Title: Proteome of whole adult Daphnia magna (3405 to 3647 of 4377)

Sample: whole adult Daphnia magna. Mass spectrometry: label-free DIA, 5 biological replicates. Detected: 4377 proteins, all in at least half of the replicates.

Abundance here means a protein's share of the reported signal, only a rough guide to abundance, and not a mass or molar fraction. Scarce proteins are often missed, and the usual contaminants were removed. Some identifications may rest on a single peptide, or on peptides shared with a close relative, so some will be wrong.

gene	accession	protein_name	abundance (ppm)
APZ42_012045	A0A0P5S2Q8	Protein-lysine N-methyltransferase APZ42_012045	14
APZ42_029207	A0A164PU91	Putative Sodium-dependent multivitamin transporter	14
APZ42_018673	A0A0P5T1H3	28S ribosomal protein S18-2, mitochondrial	14
EOG090X03RP	A0A4Y7MIS0	Pleiotropic regulator 1	14
APZ42_022012	A0A162C8J9	mRNA export factor	13
APZ42_012975	A0A162RAS4	Ubiquitin conjugation factor E4 A	13
APZ42_017801	A0A164ZJA3	Uncharacterized protein	13
APZ42_016803	A0A0P5AP03	Protein KRI1 homolog	13
APZ42_011356	A0A162SKY8	39S ribosomal protein L13, mitochondrial	13
APZ42_033256	A0A0P5CE04	Putative Rho guanine nucleotide exchange factor 7	13
APZ42_017137	A0A0N8C8Y7	TIP41-like protein	13
APZ42_024005	A0A0P5AYD0	Female sterile nasrat	13
APZ42_018284	A0A0P5PK63	RUN and FYVE domain-containing protein	13
APZ42_020605	A0A164X9F0	Protein GPR108	13
APZ42_000495	A0A164JLF3	Alpha-1,3-glucosyltransferase	13
APZ42_022230	A0A164W5M8	Exocyst complex component Sec8	13
APZ42_033085	A0A164LD97	Elongation factor G, mitochondrial	13
APZ42_011558	A0A162SSA6	Nucleoside diphosphate-linked moiety X motif 19	13
APZ42_021691	A0A0P5ZIF5	Interleukin enhancer-binding factor	13
APZ42_023198	A0A164V544	MFS domain-containing protein	13
APZ42_034046	A0A164KE70	Exportin-4	13
APZ42_030785	A0A0P5YMR0	Adiponectin receptor protein	13
APZ42_012239	A0A0P5Y341	Dipeptidyl peptidase	13
APZ42_000593	A0A164JIM9	Transmembrane protein 223	13
APZ42_013127	A0A162R1S5	VWFD domain-containing protein	13
APZ42_023955	A0A0N8CSZ1	Fanconi anemia group D2 protein	13
APZ42_017700	A0A164ZN83	Uncharacterized protein	13
APZ42_013652	A0A0P4Y5H6	MIF4G domain-containing protein	13
APZ42_031733	A0A164MMD6	Mothers against decapentaplegic homolog	13
APZ42_017452	A0A164ZVU5	C1q domain-containing protein	13
EOG090X07LH	A0A164RYL5	Mannose-6-phosphate isomerase	13
APZ42_018552	A0A164Z0N9	Septin-type G domain-containing protein	13
APZ42_016183	A0A165AJL4	Gamma-soluble NSF attachment protein	13
APZ42_012205	A0A162S7X4	Methionine synthase reductase	13
APZ42_016483	A0A0P5XQQ1	Ferritin	13
APZ42_021861	A0A0P6CZM4	Dual specificity protein phosphatase 5	13
APZ42_018049	A0A164ZIE2	Putative Wiskott-Aldrich Syndrome protein	13
APZ42_015810	A0A162NAC8	SH3 domain-binding 1-like protein	13
APZ42_024540	A0A0P6D1M1	Ferritin	13
APZ42_017734	A0A164ZLV0	Flotillin-2	13
APZ42_030249	A0A164NXP5	Putative Vacuolar protein sorting-associated protein 13B	13
APZ42_030797	A0A0P5UFE8	Conserved oligomeric Golgi complex subunit 5	13
vasa	Q4W7T9	RNA helicase	13
APZ42_013958	A0A162QBM1	AIG1-type G domain-containing protein	13
APZ42_034064	A0A164KE96	CENP-V/GFA domain-containing protein	13
APZ42_020659	A0A164XAB7	Peptide deformylase	13
APZ42_012842	A0A162REW4	CCHC-type domain-containing protein	13
EOG090X0EPP	A0A4Y7MNR1	SPRY domain-containing protein 7	13
APZ42_015145	A0A0P5EN78	Striatin-3	13
APZ42_022643	A0A164VPL0	BTB domain-containing protein	13
APZ42_026768	A0A0P5IWP5	Puff-specific protein Bx42	13
EOG090X0MTI	A0A164Q6A9	EOG090X0MTI	13
APZ42_026937	A0A164RUJ1	Ubiquitin-fold modifier 1	13
APZ42_015060	A0A162P513	Uncharacterized protein	13
APZ42_031614	A0A164MR09	Tr-type G domain-containing protein	13
APZ42_002289	A0A164IDE6	Putative Pre-mRNA-splicing factor CWC22	13
EOG090X0EEC	A0A0P6E5Q7	EOG090X0EEC	13
EOG090X01MR	A0A4Y7MK64	Nuclear pore complex protein	13
APZ42_011735	A0A0P5YJW8	Thioredoxin domain-containing protein	13
EOG090X0I2F	A0A4Y7MDV5	Protein quiver	13
APZ42_031273	A0A164MZD4	Replication factor C subunit 2	13
APZ42_017280	A0A164ZRN3	Sulfotransferase sult	13
APZ42_014462	A0A162PVJ5	4-coumarate--CoA ligase 3	13
APZ42_010920	A0A162TAP3	Nuclear receptor-binding protein	13
APZ42_026808	A0A0P5YU38	Oxysterol-binding protein	13
APZ42_017649	A0A164ZZS4	Lanosterol 14-alpha demethylase	13
APZ42_019728	A0A164XP70	Non-specific serine/threonine protein kinase	13
APZ42_023091	A0A164V6S8	Putative Mitogen-activated protein kinase kinase kinase kinase 4	13
APZ42_019878	A0A0P5U2F7	Protein FAM210A	13
APZ42_022388	A0A0P5WYE1	Cytosolic Fe-S cluster assembly factor NUBP2 homolog	13
APZ42_021450	A0A0P5YKX9	CTD nuclear envelope phosphatase 1	13
APZ42_027378	A0A162D9B7	Putative Cationic amino acid transporter	13
APZ42_024457	A0A164U0X0	Peptidyl-prolyl cis-trans isomerase	13
APZ42_019694	A0A164YCP9	Uncharacterized protein	13
APZ42_016795	A0A165A5V7	Coiled-coil domain-containing protein 72 homolog	13
APZ42_020001	A0A0P5FPS5	Alpha-amylase	13
APZ42_025901	A0A164SN90	Sodium/glucose cotransporter	13
APZ42_019490	A0A164Y7P7	MAGUK p55 subfamily member 6	13
APZ42_020002	A0A0P5ZAY5	DnaJ subfamily B member	13
APZ42_017733	A0A162CJD3	Na/Ca-exchange protein	13
APZ42_015548	A0A0P5VMX9	Mitochondrial inner membrane protein OXA1L	13
APZ42_023463	A0A0P6E4V1	Protein Hikeshi	13
APZ42_032786	A0A164LWJ8	Inner nuclear membrane Man1-like protein	13
EOG090X0HJH	A0A0P5RIC5	Trafficking protein particle complex subunit	13
APZ42_017890	A0A0P5ZJB3	Estradiol 17-beta-dehydrogenase 12	13
APZ42_015040	A0A0P5Y732	Phosphoinositide phospholipase C	13
APZ42_014918	A0A162P0S9	DNA-directed RNA polymerases I and III subunit RPAC1	13
APZ42_023540	A0A0N8D636	Uncharacterized protein	13
EOG090X09SP	A0A164KBQ7	EOG090X09SP	13
APZ42_032187	A0A164M828	GPN-loop GTPase 3	13
APZ42_032378	A0A0N8DAV5	Selenoprotein O	13
APZ42_027633	A0A0P5US11	RNA helicase	13
APZ42_027475	A0A0P5TE20	Mitochondrial import inner membrane translocase subunit TIM22	13
APZ42_015148	A0A0P5KV71	Carboxypeptidase M	12
APZ42_020229	A0A0P5BPX6	WW domain-binding protein	12
APZ42_020609	A0A164X9J9	Protein FAM114A2	12
APZ42_001908	A0A164INA7	Putative Tetratricopeptide repeat protein 1	12
APZ42_018470	A0A0P5YKU8	Uncharacterized protein	12
APZ42_013798	A0A162QF77	DNA-directed RNA polymerase III subunit RPC4	12
APZ42_020657	A0A164XAR8	Bumetanide-sensitive sodium--chloride cotransporter	12
APZ42_012385	A0A0P5WH22	8-oxo-dGDP phosphatase NUDT18	12
APZ42_016488	A0A0P5TQ41	Xylulose kinase	12
APZ42_015988	A0A162NJ95	Protein-serine/threonine phosphatase	12
APZ42_011547	A0A162ST69	Kazachoc	12
APZ42_028237	A0A164QLV4	Moesin/ezrin/radixin homolog 1	12
APZ42_033255	A0A0P5LPI2	Myosin-Va	12
APZ42_031913	A0A164MED2	Carboxylic ester hydrolase	12
APZ42_023834	A0A0N8AGT5	Nuclear pore complex protein Nup50	12
APZ42_015156	A0A162P939	Pyridine nucleotide-disulfide oxidoreductase domain-containing protein 2	12
APZ42_033088	A0A0P5STV4	Something about silencing protein	12
APZ42_032861	A0A164LXZ8	Mediator complex subunit 24	12
APZ42_021731	A0A164WHV1	N-acetyltransferase domain-containing protein 1	12
APZ42_021744	A0A0P4Z0V4	Ferric-chelate reductase	12
APZ42_032139	A0A0P5XID6	Elongator complex protein 1	12
APZ42_026471	A0A164S913	Serine threonine-protein kinase	12
APZ42_026932	A0A164RTH7	YDG domain-containing protein	12
APZ42_015853	A0A0P5UGX3	THO complex subunit	12
APZ42_021092	A0A0P5PSR0	ARF GTPase-activating protein GIT2	12
APZ42_021596	A0A164WJA5	Vacuolar protein sorting-associated protein 18 homolog	12
APZ42_013831	A0A162QGI2	Non-specific serine/threonine protein kinase	12
APZ42_010899	A0A0N8CA61	Nucleoporin 98-96kD-like protein	12
APZ42_032372	A0A0P6AEX2	Receptor protein-tyrosine kinase	12
APZ42_015147	A0A0P6G3C2	Exocyst complex component 7	12
APZ42_033480	A0A0N8DD23	RNA helicase	12
APZ42_016111	A0A0P5UKE3	Serine threonine-protein kinase	12
APZ42_025547	A0A164SY74	Protein kish	12
APZ42_015094	A0A162P635	Phosphoethanolamine/phosphocholine phosphatase	12
APZ42_033827	A0A164KPT5	Uncharacterized protein	12
APZ42_024671	A0A0P6G512	Splicing factor 3A subunit	12
APZ42_004301	A0A164H5B7	AKAP2_C domain-containing protein	12
APZ42_023493	A0A164UY43	Uncharacterized protein	12
APZ42_028687	A0A164QAN0	Lanosterol 14-alpha demethylase	12
APZ42_005217	A0A164GKV5	ABC transporter, subfamily ABCB/MDR	12
APZ42_023744	A0A482DGS1	ABC protein, subfamily ABCH	12
APZ42_014288	A0A0P5ZDV1	Cytokine receptor	12
APZ42_015615	A0A162NRS9	UDP-N-acetylglucosamine transporter	12
APZ42_018881	A0A164YWS4	Symplekin	12
APZ42_020508	A0A0P5CXX9	3-oxoacyl-[acyl-carrier-protein] synthase	12
APZ42_014984	A0A162P2R9	O-glucosyltransferase rumi	12
APZ42_012518	A0A162RQV6	CCAAT/enhancer-binding protein zeta	12
APZ42_034500	A0A162CAG3	Serpin B13	12
APZ42_022762	A0A0P6A965	39S ribosomal protein L50, mitochondrial	12
APZ42_026175	A0A164SFC4	Serine/threonine-protein kinase SRPK1	12
APZ42_017346	A0A0P6CU59	MIT domain-containing protein	12
APZ42_020009	A0A0P5ZG31	CUB domain-containing protein	12
EOG090X0I6M	A0A162NIF7	28S ribosomal protein S24, mitochondrial	12
APZ42_034370	A0A164K583	Female sterile M3	12
APZ42_024426	A0A0P5BAF4	Myelin expression factor	12
APZ42_018832	A0A0P5VUS9	WD repeat-containing protein	12
APZ42_014062	A0A162Q9Q7	Uncharacterized protein	12
APZ42_029010	A0A162D5R8	Peptidyl-alpha-hydroxyglycine alpha-amidating lyase 2	12
APZ42_032618	A0A0P6EN38	Ankyrin-1	12
APZ42_018326	A0A162CQR1	Uncharacterized protein	12
APZ42_013609	A0A162QMU6	Diamine acetyltransferase 2	12
APZ42_019442	A0A164Y679	Darkener of apricot-like protein	12
APZ42_017932	A0A162CIU5	26S proteasome non-ATPase regulatory subunit 5	12
APZ42_011353	A0A0P6A487	4-hydroxyphenylpyruvate dioxygenase protein	12
APZ42_014064	A0A0P5S9P9	Putative WD repeat-containing protein 47	12
APZ42_026856	A0A164S0J0	Myosin-Ie	12
APZ42_013206	A0A162R4G6	ATP-dependent Zinc metalloprotease YME1	12
APZ42_027008	A0A164RSK5	Epsin-1	12
APZ42_019486	A0A164Y7Z6	Midasin	12
APZ42_000776	A0A164JE15	Bumetanide-sensitive sodium--chloride cotransporter	12
APZ42_014697	A0A0P5BP85	Phosphatidylinositol 5-phosphate 4-kinase	12
APZ42_016146	A0A162NNE1	Aminopeptidase	12
APZ42_018950	A0A0P5J7V7	Poly(A) polymerase	12
APZ42_002210	A0A164IFH8	Component of oligomeric Golgi complex 7	12
APZ42_030956	A0A0P5T310	Nucleolar protein 6	12
APZ42_019131	A0A164YJZ4	TFR_dimer domain-containing protein	12
APZ42_028122	A0A164QUQ5	Cux N-terminal domain-containing protein	12
APZ42_019235	A0A0P6H904	GDP-Man:Man(3)GlcNAc(2)-PP-Dol alpha-1,2-mannosyltransferase	12
APZ42_026049	A0A162EE21	Pre-mRNA-processing factor 17	12
APZ42_030464	A0A0P5SRV6	Solute carrier family 30 member 9	12
APZ42_028682	A0A164QBN1	Phosphoinositide 5-phosphatase	12
APZ42_024848	A0A164TLW9	ZP domain-containing protein	12
APZ42_019573	A0A164Y9S3	Putative Zinc finger protein Helios	12
APZ42_026945	A0A162D9X8	Cuticle protein	12
APZ42_020912	A0A164X4E4	Uncharacterized protein	12
APZ42_024559	A0A0P5KCC0	ATP synthase mitochondrial F1 complex assembly factor	12
APZ42_013316	A0A162QWY1	Fatty-acid amide hydrolase 2	12
APZ42_014537	A0A0P5WNA0	Vesicle-associated membrane protein	12
APZ42_016624	A0A165ABU7	Disulfide-isomerase TMX3 protein	12
APZ42_012733	A0A162RIX2	ATP-dependent RNA helicase	12
APZ42_020222	A0A0P6F0T0	Serine/threonine-protein kinase tricorner	11
APZ42_015428	A0A162PGR9	Endonuclease_NS domain-containing protein	11
APZ42_033487	A0A164L1B5	Beat-VII-like protein	11
APZ42_018924	A0A164YXY3	Protein disulfide-isomerase	11
APZ42_032738	A0A0P5YHX2	N-alpha-acetyltransferase	11
APZ42_016487	A0A165AGP7	Periodic tryptophan protein 2	11
APZ42_019662	A0A164YC03	Short-chain dehydrogenase/reductase	11
APZ42_017390	A0A0P5S104	2,3-bisphosphoglycerate 3-phosphatase	11
APZ42_011901	A0A0P5X7Y4	Inositol oxygenase	11
APZ42_034556	A0A0P5W7R7	Sugar phosphate phosphatase	11
APZ42_018885	A0A164YWC0	Putative Proclotting enzyme	11
EOG090X0GIP	A0A4Y7MKK1	EOG090X0GIP	11
APZ42_022475	A0A164VIF8	Uncharacterized protein	11
APZ42_020646	A0A164XAE0	Myotubularin-related protein 9	11
APZ42_025751	A0A164SU02	Myotubularin-related protein 5	11
APZ42_030624	A0A164NP68	NADPH oxidase 5	11
APZ42_030679	A0A164NHK1	RRM domain-containing protein	11
APZ42_011384	A0A162SMM6	Neurogenic locus protein delta	11
APZ42_015687	A0A162NR75	Putative Thrombospondin type-1 domain-containing protein 4	11
APZ42_024551	A0A164TYM8	Soluble calcium-activated nucleotidase	11
APZ42_025019	A0A164TJS7	UPF0533 protein	11
APZ42_028601	A0A164Q728	Uncharacterized protein	11
APZ42_010944	A0A162TBN6	CLIP-associating protein	11
APZ42_026289	A0A164SC44	Exchange protein directly activated by cAMP	11
APZ42_014341	A0A162Q7X0	Guanine nucleotide exchange factor MCF2L2-like protein	11
APZ42_012800	A0A0P5WIZ1	polymerase delta-interacting protein	11
APZ42_015151	A0A162P869	Dolichyl-diphosphooligosaccharide--protein glycosyltransferase subunit KCP2	11
APZ42_022233	A0A0P5S916	Oxysterol-binding protein	11
APZ42_017276	A0A164ZRT6	Fe2OG dioxygenase domain-containing protein	11
APZ42_020711	A0A164XBX4	Solute carrier family 12 member 6	11
APZ42_025833	A0A0P6CVT0	Galactose-1-phosphate uridylyltransferase	11
APZ42_030427	A0A164NS60	Uncharacterized protein	11
APZ42_028064	A0A164QV08	Putative Nose resistant to fluoxetine protein	11
APZ42_017521	A0A164ZXD0	Rho GTPase-activating protein 92B	11
APZ42_011067	A0A0P5K093	Sorting nexin-4	11
APZ42_026972	A0A164RVA5	C-Jun-amino-terminal kinase-interacting protein 3	11
APZ42_023132	A0A164V7C7	Cuticular-like protein	11
APZ42_014111	A0A162Q010	E3 ubiquitin-protein ligase hyd	11
APZ42_014920	A0A0P5ZU91	Uncharacterized protein	11
APZ42_022303	A0A164VD94	Uncharacterized protein	11
APZ42_001524	A0A162D0C4	Putative Trypsin-7	11
APZ42_028780	A0A164QDX9	U4/U6.U5 tri-snRNP-associated protein 2	11
APZ42_017606	A0A164ZYR5	Importin-9	11
APZ42_002189	A0A164IG28	Uncharacterized protein	11
APZ42_025795	A0A164SR50	Protein prune	11
EOG090X0EJQ	A0A0P5E831	Alpha N-terminal protein methyltransferase 1	11
APZ42_028987	A0A164Q068	[Acyl-carrier-protein] S-malonyltransferase	11
APZ42_025707	A0A162DCJ0	Diaphanous	11
APZ42_031340	A0A164MXF2	Putative RING finger protein unkempt	11
APZ42_016565	A0A165AHK2	Cuticle protein	11
APZ42_022370	A0A0P6F0M2	Formin protein	11
APZ42_012032	A0A162S1T4	Putative Transcription elongation factor SPT6	11
APZ42_013943	A0A0P5EEU7	Ammonium transporter Rh type C	11
EOG090X02BW	A0A4Y7MJ05	EOG090X02BW	11
APZ42_024456	A0A164U0N6	Ubiquinone biosynthesis protein COQ4 homolog, mitochondrial	11
EOG090X0BCY	A0A0P5ZDC4	EOG090X0BCY	11
APZ42_015739	A0A162N9D3	Integrator 2	11
APZ42_021416	A0A164WNY9	Trafficking protein particle complex subunit 6B	11
APZ42_026910	A0A164RVU4	Calcium-transporting ATPase	11
APZ42_013271	A0A0P4XCN3	Homeotic protein female sterile	11